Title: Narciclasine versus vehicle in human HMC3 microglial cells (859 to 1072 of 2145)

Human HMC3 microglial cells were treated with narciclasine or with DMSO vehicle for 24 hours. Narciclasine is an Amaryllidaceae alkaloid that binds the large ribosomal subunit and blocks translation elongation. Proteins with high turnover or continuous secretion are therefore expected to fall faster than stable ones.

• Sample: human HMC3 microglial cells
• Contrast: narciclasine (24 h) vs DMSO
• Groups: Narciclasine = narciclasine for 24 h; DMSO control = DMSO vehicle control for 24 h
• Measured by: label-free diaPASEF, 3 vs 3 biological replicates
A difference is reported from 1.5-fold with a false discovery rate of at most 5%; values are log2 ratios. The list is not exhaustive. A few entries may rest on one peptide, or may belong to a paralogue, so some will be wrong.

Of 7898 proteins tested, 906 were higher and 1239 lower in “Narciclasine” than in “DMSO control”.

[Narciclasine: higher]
gene,accession,description,log2 ratio,same direction in,q
TXNIP,Q9H3M7,Thioredoxin-interacting protein,+0.8,3/3,0.0003
ST3GAL4,Q11206,"CMP-N-acetylneuraminate-beta-galactosamide-alpha-2,3-sialyltransferase 4",+0.8,3/3,0.004
RAE1,P78406,mRNA export factor RAE1,+0.8,3/3,4e-05
DHRS4,Q9BTZ2,Dehydrogenase/reductase SDR family member 4,+0.8,3/3,0.0002
HINT2,Q9BX68,Adenosine 5'-monophosphoramidase HINT2,+0.8,3/3,5e-05
NDUFAB1,O14561,"Acyl carrier protein, mitochondrial",+0.8,3/3,5e-05
TMEM65,Q6PI78,Transmembrane protein 65,+0.8,3/3,0.003
MRPL38,Q96DV4,Large ribosomal subunit protein mL38,+0.8,3/3,0.0001
ZNF770,Q6IQ21,Zinc finger protein 770,+0.8,3/3,0.01
CS,O75390,"Citrate synthase, mitochondrial",+0.8,3/3,7e-05
C19orf47,Q8N9M1,Uncharacterized protein C19orf47,+0.8,3/3,0.0006
CENPN,Q96H22,Centromere protein N,+0.8,3/3,0.0005
C8orf82,Q6P1X6,UPF0598 protein C8orf82,+0.8,3/3,0.0001
ACTR6,Q9GZN1,Actin-related protein 6,+0.8,3/3,0.02
FDXR,P22570,"NADPH:adrenodoxin oxidoreductase, mitochondrial",+0.8,3/3,4e-05
MIER2,Q8N344,Mesoderm induction early response protein 2,+0.8,3/3,0.007
SLC2A8,Q9NY64,"Solute carrier family 2, facilitated glucose transporter member 8",+0.8,3/3,0.01
FBL,P22087,rRNA 2'-O-methyltransferase fibrillarin,+0.8,3/3,4e-05
NIP7,Q9Y221,60S ribosome subunit biogenesis protein NIP7 homolog,+0.8,3/3,0.0001
RASSF8,Q8NHQ8,Ras association domain-containing protein 8,+0.8,3/3,0.009
VEZT,Q9HBM0,Vezatin,+0.8,3/3,0.0009
DARS2,Q6PI48,"Aspartate--tRNA ligase, mitochondrial",+0.8,3/3,0.0002
PIGW,Q7Z7B1,Glucosaminyl-phosphatidylinositol-acyltransferase PIGW,+0.8,3/3,0.04
ZEB2,O60315,Zinc finger E-box-binding homeobox 2,+0.8,3/3,0.0001
RIDA,P52758,2-iminobutanoate/2-iminopropanoate deaminase,+0.8,3/3,0.0002
WARS2,Q9UGM6,"Tryptophan--tRNA ligase, mitochondrial",+0.8,3/3,0.003
CYB5B,O43169,Cytochrome b5 type B,+0.8,3/3,0.0001
SNRNP48,Q6IEG0,U11/U12 small nuclear ribonucleoprotein 48 kDa protein,+0.8,3/3,0.0004
TMEM181,Q9P2C4,Transmembrane protein 181,+0.8,3/3,0.01
DLAT,P10515,"Dihydrolipoyllysine-residue acetyltransferase component of pyruvate dehydrogenase complex, mitochondrial",+0.8,3/3,4e-05
MDH2,P40926,"Malate dehydrogenase, mitochondrial",+0.8,3/3,4e-05
MESD,Q14696,LRP chaperone MESD,+0.8,3/3,0.0002
ZFPL1,O95159,Zinc finger protein-like 1,+0.8,3/3,0.0001
CMC1,Q7Z7K0,COX assembly mitochondrial protein homolog,+0.8,3/3,0.0006
C6orf47,O95873,Uncharacterized protein C6orf47,+0.8,3/3,0.0008
OXSM,Q9NWU1,"3-oxoacyl-[acyl-carrier-protein] synthase, mitochondrial",+0.8,3/3,0.0007
NUP42,O15504,Nucleoporin NUP42,+0.8,3/3,0.0003
STBD1,O95210,Starch-binding domain-containing protein 1,+0.8,3/3,0.0006
ERN1,O75460,Serine/threonine-protein kinase/endoribonuclease IRE1,+0.8,3/3,0.02
NUP210,Q8TEM1,Nuclear pore membrane glycoprotein 210,+0.8,3/3,0.0002
GPX1,P07203,Glutathione peroxidase 1,+0.8,3/3,9e-05
MTIF2,P46199,"Translation initiation factor IF-2, mitochondrial",+0.8,3/3,0.0007
MRPL37,Q9BZE1,Large ribosomal subunit protein mL37,+0.8,3/3,8e-05
WDR74,Q6RFH5,WD repeat-containing protein 74,+0.8,3/3,7e-05
LAMTOR2,Q9Y2Q5,Ragulator complex protein LAMTOR2,+0.8,3/3,9e-05
DLD,P09622,"Dihydrolipoyl dehydrogenase, mitochondrial",+0.8,3/3,4e-05
RAB9A/RAB9B,P51151,Ras-related protein Rab-9A,+0.8,3/3,0.001
MRPL18,Q9H0U6,Large ribosomal subunit protein uL18m,+0.8,3/3,0.0001
RPF1,Q9H9Y2,Ribosome production factor 1,+0.8,3/3,0.0003
RRP15,Q9Y3B9,RRP15-like protein,+0.8,3/3,6e-05
CCNYL1,Q8N7R7,Cyclin-Y-like protein 1,+0.8,3/3,0.0004
FUS,P35637,RNA-binding protein FUS,+0.8,3/3,4e-05
TTC19,Q6DKK2,"Tetratricopeptide repeat protein 19, mitochondrial",+0.8,3/3,0.0006
SNAPC1,Q16533,snRNA-activating protein complex subunit 1,+0.8,3/3,0.03
MTG1,Q9BT17,Mitochondrial ribosome-associated GTPase 1,+0.8,3/3,0.001
LETM1,O95202,Mitochondrial proton/calcium exchanger protein,+0.8,3/3,4e-05
MRPS14,O60783,Small ribosomal subunit protein uS14m,+0.8,3/3,0.0005
RFT1,Q96AA3,Man(5)GlcNAc(2)-PP-dolichol translocation protein RFT1,+0.7,3/3,0.0005
ZNF646,O15015,Zinc finger protein 646,+0.7,3/3,0.003
RARS2,Q5T160,"Probable arginine--tRNA ligase, mitochondrial",+0.7,3/3,0.01
EIF2AK3,Q9NZJ5,Eukaryotic translation initiation factor 2-alpha kinase 3,+0.7,3/3,0.0008
TOMM40,O96008,Mitochondrial import receptor subunit TOM40 homolog,+0.7,3/3,6e-05
RPF2,Q9H7B2,Ribosome production factor 2 homolog,+0.7,3/3,0.0002
HSPA9,P38646,"Stress-70 protein, mitochondrial",+0.7,3/3,3e-05
MRPL57,Q9BQC6,Large ribosomal subunit protein mL63,+0.7,3/3,0.0007
NOP56,O00567,Nucleolar protein 56,+0.7,3/3,5e-05
BOP1,Q14137,Ribosome biogenesis protein BOP1,+0.7,3/3,9e-05
FOSL2,P15408,Fos-related antigen 2,+0.7,3/3,0.0001
NOP58,Q9Y2X3,Nucleolar protein 58,+0.7,3/3,4e-05
NUP98,P52948,Nuclear pore complex protein Nup98-Nup96,+0.7,3/3,4e-05
MRPL20,Q9BYC9,Large ribosomal subunit protein bL20m,+0.7,3/3,0.005
DKC1,O60832,H/ACA ribonucleoprotein complex subunit DKC1,+0.7,3/3,4e-05
GHDC,Q8N2G8,GH3 domain-containing protein,+0.7,3/3,0.002
SLC25A32,Q9H2D1,Solute carrier family 25 member 32,+0.7,3/3,0.004
MRPS6,P82932,Small ribosomal subunit protein bS6m,+0.7,3/3,7e-05
GNL3,Q9BVP2,Guanine nucleotide-binding protein-like 3,+0.7,3/3,4e-05
SSRP1,Q08945,FACT complex subunit SSRP1,+0.7,3/3,0.0002
LDLRAP1,Q5SW96,Low density lipoprotein receptor adapter protein 1,+0.7,3/3,0.02
TFCP2,Q12800,Alpha-globin transcription factor CP2,+0.7,3/3,0.002
SERPINE2,P07093,Glia-derived nexin,+0.7,3/3,0.005
PI4K2B,Q8TCG2,Phosphatidylinositol 4-kinase type 2-beta,+0.7,3/3,0.001
SRFBP1,Q8NEF9,Serum response factor-binding protein 1,+0.7,3/3,0.0005
FYTTD1,Q96QD9,UAP56-interacting factor,+0.7,3/3,0.0008
DCAF13,Q9NV06,DDB1- and CUL4-associated factor 13,+0.7,3/3,0.0001
PCK2,Q16822,"Phosphoenolpyruvate carboxykinase [GTP], mitochondrial",+0.7,3/3,0.0001
TGFB1,P01137,Transforming growth factor beta-1 proprotein,+0.7,3/3,0.001
PVR,P15151,Poliovirus receptor,+0.7,3/3,9e-05
TMEM44,Q2T9K0,Transmembrane protein 44,+0.7,3/3,0.05
PIGBOS1,A0A0B4J2F0,Protein PIGBOS1,+0.7,3/3,0.0004
POM121,Q96HA1,Nuclear envelope pore membrane protein POM 121,+0.7,3/3,0.009
PIGX,Q8TBF5,"GPI alpha-1,4-mannosyltransferase I, stabilizing subunit",+0.7,3/3,0.01
MTHFS,P49914,5-formyltetrahydrofolate cyclo-ligase,+0.7,3/3,0.002
VAT1,Q99536,Synaptic vesicle membrane protein VAT-1 homolog,+0.7,3/3,4e-05
USP36,Q9P275,Ubiquitin carboxyl-terminal hydrolase 36,+0.7,3/3,0.0002
RMND1,Q9NWS8,Required for meiotic nuclear division protein 1 homolog,+0.7,3/3,0.0002
KRI1,Q8N9T8,Protein KRI1 homolog,+0.7,3/3,0.0002
ORC6,Q9Y5N6,Origin recognition complex subunit 6,+0.7,3/3,0.01
TAF11,Q15544,Transcription initiation factor TFIID subunit 11,+0.7,3/3,0.004
NUP107,P57740,Nuclear pore complex protein Nup107,+0.7,3/3,0.0002
ESF1,Q9H501,ESF1 homolog,+0.7,3/3,7e-05
SLC25A51,Q9H1U9,Mitochondrial nicotinamide adenine dinucleotide transporter SLC25A51,+0.7,3/3,0.04
CDCP1,Q9H5V8,CUB domain-containing protein 1,+0.7,3/3,0.0003
PHC2,Q8IXK0,Polyhomeotic-like protein 2,+0.7,3/3,0.0002
WDR46,O15213,WD repeat-containing protein 46,+0.7,3/3,0.0001
LSM2,Q9Y333,U6 snRNA-associated Sm-like protein LSm2,+0.7,3/3,0.0002
MRPL1,Q9BYD6,Large ribosomal subunit protein uL1m,+0.7,3/3,7e-05
SMIM15,Q7Z3B0,Small integral membrane protein 15,+0.7,3/3,0.02

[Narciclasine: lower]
gene,accession,name,log2 ratio,same direction in,q
B4GAT1,O43505,"Beta-1,4-glucuronyltransferase 1",-1.1,3/3,0.0003
MGRN1,O60291,E3 ubiquitin-protein ligase MGRN1,-1.1,3/3,0.004
CHMP5,Q9NZZ3,Charged multivesicular body protein 5,-1.1,3/3,0.0002
PTMS,P20962,Parathymosin,-1.1,3/3,0.0002
FBXO3,Q9UK99,F-box only protein 3,-1.1,3/3,0.03
ALAD,P13716,Delta-aminolevulinic acid dehydratase,-1.1,3/3,0.03
COMMD7,Q86VX2,COMM domain-containing protein 7,-1.1,3/3,0.02
RSRC2,Q7L4I2,Arginine/serine-rich coiled-coil protein 2,-1.1,3/3,0.004
BUB1,O43683,Mitotic checkpoint serine/threonine-protein kinase BUB1,-1.1,3/3,0.002
FAAP20,Q6NZ36,Fanconi anemia core complex-associated protein 20,-1.1,3/3,0.03
SPOCK1,Q08629,Testican-1,-1.1,3/3,0.02
AMIGO2,Q86SJ2,Amphoterin-induced protein 2,-1.1,3/3,0.02
TBCD,Q9BTW9,Tubulin-specific chaperone D,-1.1,3/3,0.0002
S100A16,Q96FQ6,Protein S100-A16,-1.1,3/3,0.0003
AMPH,P49418,Amphiphysin,-1.1,3/3,0.01
POLE2,P56282,DNA polymerase epsilon subunit 2,-1.1,3/3,0.02
FDFT1,P37268,Squalene synthase,-1.1,3/3,0.0001
DDA1,Q9BW61,DET1- and DDB1-associated protein 1,-1.0,3/3,0.02
ANP32A,P39687,Acidic leucine-rich nuclear phosphoprotein 32 family member A,-1.0,3/3,4e-05
IGFBP4,P22692,Insulin-like growth factor-binding protein 4,-1.0,3/3,0.005
CENPE,Q02224,Centromere-associated protein E,-1.0,3/3,0.002
ARMCX2,Q7L311,Armadillo repeat-containing X-linked protein 2,-1.0,3/3,0.008
UNC93B1,Q9H1C4,Protein unc-93 homolog B1,-1.0,3/3,0.02
WAC,Q9BTA9,WW domain-containing adapter protein with coiled-coil,-1.0,3/3,0.05
MED8,Q96G25,Mediator of RNA polymerase II transcription subunit 8,-1.0,3/3,0.04
PLEKHA2,Q9HB19,Pleckstrin homology domain-containing family A member 2,-1.0,3/3,0.004
PPP2R5B,Q15173,Serine/threonine-protein phosphatase 2A 56 kDa regulatory subunit beta isoform,-1.0,3/3,0.03
ENDOG,Q14249,"Endonuclease G, mitochondrial",-1.0,3/3,9e-05
GTF2F2,P13984,General transcription factor IIF subunit 2,-1.0,3/3,0.0001
ECM1,Q16610,Extracellular matrix protein 1,-1.0,3/3,0.0009
SBNO1,A3KN83,Protein strawberry notch homolog 1,-1.0,3/3,0.005
SASS6,Q6UVJ0,Spindle assembly abnormal protein 6 homolog,-1.0,3/3,0.009
NARF,Q9UHQ1,Nuclear prelamin A recognition factor,-1.0,3/3,0.04
CUL7,Q14999,Cullin-7,-1.0,3/3,0.0009
ZWINT,O95229,Outer kinetochore KNL1 complex subunit ZWINT,-1.0,3/3,0.0006
TIPIN,Q9BVW5,TIMELESS-interacting protein,-1.0,3/3,0.0006
ASCC3,Q8N3C0,Activating signal cointegrator 1 complex subunit 3,-1.0,3/3,0.001
RXRB,P28702,Retinoic acid receptor RXR-beta,-1.0,3/3,0.005
MED16,Q9Y2X0,Mediator of RNA polymerase II transcription subunit 16,-1.0,3/3,0.01
RPLP1,P05386,Large ribosomal subunit protein P1,-1.0,3/3,5e-05
DAG1,Q14118,Dystroglycan 1,-1.0,3/3,0.0004
MEF2D,Q14814,Myocyte-specific enhancer factor 2D,-1.0,3/3,0.001
THAP4,Q8WY91,Peroxynitrite isomerase THAP4,-1.0,3/3,0.04
SSH3,Q8TE77,Protein phosphatase Slingshot homolog 3,-1.0,3/3,0.004
PSMA2,P25787,Proteasome subunit alpha type-2,-1.0,3/3,0.002
PHLDB1,Q86UU1,Pleckstrin homology-like domain family B member 1,-1.0,3/3,0.0005
GTF2E2,P29084,Transcription initiation factor IIE subunit beta,-1.0,3/3,0.0004
DYNC2I2,Q96EX3,Cytoplasmic dynein 2 intermediate chain 2,-1.0,3/3,0.01
GPRASP2,Q96D09,G-protein coupled receptor-associated sorting protein 2,-1.0,3/3,0.0003
SHCBP1,Q8NEM2,SHC SH2 domain-binding protein 1,-1.0,3/3,0.02
DLGAP4,Q9Y2H0,Disks large-associated protein 4,-1.0,3/3,0.0002
NMT2/NMT1,O60551,Glycylpeptide N-tetradecanoyltransferase 2,-1.0,3/3,0.01
HIF1A,Q16665,Hypoxia-inducible factor 1-alpha,-1.0,2/2,0.01
ARAP1,Q96P48,"Arf-GAP with Rho-GAP domain, ANK repeat and PH domain-containing protein 1",-1.0,3/3,0.001
HEATR6,Q6AI08,HEAT repeat-containing protein 6,-1.0,3/3,0.008
DYNLT1,P63172,Dynein light chain Tctex-type 1,-1.0,3/3,0.002
SH3BGRL,O75368,Adapter SH3BGRL,-1.0,3/3,0.003
VASN,Q6EMK4,Vasorin,-1.0,3/3,4e-05
MED22,Q15528,Mediator of RNA polymerase II transcription subunit 22,-1.0,3/3,0.02
PDGFC,Q9NRA1,Platelet-derived growth factor C,-1.0,3/3,0.02
SPOP,O43791,Speckle-type POZ protein,-1.0,3/3,0.002
PNMA1,Q8ND90,Paraneoplastic antigen Ma1,-1.0,3/3,0.03
PSMD4,P55036,26S proteasome non-ATPase regulatory subunit 4,-1.0,3/3,0.004
BNIP3,Q12983,BCL2/adenovirus E1B 19 kDa protein-interacting protein 3,-1.0,3/3,4e-05
CCDC32,Q9BV29,Coiled-coil domain-containing protein 32,-1.0,3/3,0.01
PCIF1,Q9H4Z3,mRNA (2'-O-methyladenosine-N(6)-)-methyltransferase,-1.0,3/3,0.006
SIM1/SIM2,P81133,Single-minded homolog 1,-1.0,3/3,0.03
MYC,P01106,Myc proto-oncogene protein,-1.0,3/3,0.03
IPO11,Q9UI26,Importin-11,-1.0,3/3,0.01
FHIP2B,Q86V87,FHF complex subunit HOOK-interacting protein 2B,-1.0,3/3,0.03
NDEL1/NDE1,Q9GZM8,Nuclear distribution protein nudE-like 1,-1.0,3/3,0.0001
KMT5A,Q9NQR1,N-lysine methyltransferase KMT5A,-1.0,3/3,0.03
ARK2N,Q96B23,Protein ARK2N,-1.0,3/3,0.02
SERPINE1,P05121,Plasminogen activator inhibitor 1,-1.0,3/3,4e-05
SCOC,Q9UIL1,Short coiled-coil protein,-1.0,3/3,0.0001
CCNA2,P20248,Cyclin-A2,-1.0,3/3,0.01
VPS39,Q96JC1,Vam6/Vps39-like protein,-1.0,3/3,0.003
RNF20,Q5VTR2,E3 ubiquitin-protein ligase BRE1A,-1.0,3/3,0.03
RPA3,P35244,Replication protein A 14 kDa subunit,-1.0,3/3,4e-05
CDC123,O75794,Translation initiation factor eIF2 assembly protein,-1.0,3/3,0.009
EP300,Q09472,Histone acetyltransferase p300,-1.0,3/3,0.01
TGFB1I1,O43294,Transforming growth factor beta-1-induced transcript 1 protein,-1.0,3/3,4e-05
HEXIM1,O94992,Protein HEXIM1,-1.0,3/3,0.01
GTF2F1,P35269,General transcription factor IIF subunit 1,-1.0,3/3,0.0006
C5orf22,Q49AR2,UPF0489 protein C5orf22,-1.0,3/3,0.04
MVB12A,Q96EY5,Multivesicular body subunit 12A,-1.0,3/3,0.0002
SETX,Q7Z333,Probable helicase senataxin,-1.0,3/3,0.02
RPAP3,Q9H6T3,RNA polymerase II-associated protein 3,-1.0,3/3,0.0007
LZTR1,Q8N653,Leucine-zipper-like transcriptional regulator 1,-1.0,3/3,0.02
BUB1B,O60566,Mitotic checkpoint serine/threonine-protein kinase BUB1 beta,-1.0,3/3,0.004
WWC2,Q6AWC2,Protein WWC2,-1.0,3/3,0.02
ARPP19,P56211,cAMP-regulated phosphoprotein 19,-1.0,3/3,0.02
CAP2,P40123,Adenylyl cyclase-associated protein 2,-1.0,3/3,6e-05
MVP,Q14764,Major vault protein,-1.0,3/3,4e-05
IL13RA1,P78552,Interleukin-13 receptor subunit alpha-1,-1.0,3/3,0.003
GABARAPL2,P60520,Gamma-aminobutyric acid receptor-associated protein-like 2,-1.0,3/3,0.0001
PRMT3,O60678,Protein arginine N-methyltransferase 3,-1.0,3/3,0.02
PIAS3,Q9Y6X2,E3 SUMO-protein ligase PIAS3,-1.0,3/3,0.03
FLYWCH2,Q96CP2,FLYWCH family member 2,-1.0,3/3,0.01
PEX19,P40855,Peroxisomal biogenesis factor 19,-1.0,3/3,0.002
MTMR6,Q9Y217,"Phosphatidylinositol-3,5-bisphosphate 3-phosphatase MTMR6",-1.0,3/3,0.007
TIMM17A,Q99595,Mitochondrial import inner membrane translocase subunit Tim17-A,-1.0,3/3,8e-05
ZNG1F/ZNG1C/ZNG1E/…,Q4V339,Zinc-regulated GTPase metalloprotein activator 1F,-1.0,3/3,0.0005
PAQR7,Q86WK9,Membrane progestin receptor alpha,-1.0,3/3,0.05
SLC4A1AP,Q9BWU0,Kanadaptin,-1.0,3/3,0.003
RTKN,Q9BST9,Rhotekin,-1.0,3/3,0.04
NCAPH,Q15003,Condensin complex subunit 2,-1.0,3/3,0.0002